Title: Q9UL83 – Myosin-reactive immunoglobulin light chain variable region in Homo sapiens

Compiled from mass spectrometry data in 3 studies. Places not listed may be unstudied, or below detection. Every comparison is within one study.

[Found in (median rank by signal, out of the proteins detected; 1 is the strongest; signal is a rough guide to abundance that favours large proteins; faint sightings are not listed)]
vagina (microbial community with Homo sapiens) — #200 of 520 (1 study)
colon mucosa — #1800 of 3100 (2 studies, 1800 to 1900)

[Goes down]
colorectal adenocarcinoma vs matched benign colonic mucosa — colorectal adenocarcinoma tissue of colorectal cancer patients vs colonic mucosa of colorectal cancer patients — 1.6-fold (n=15)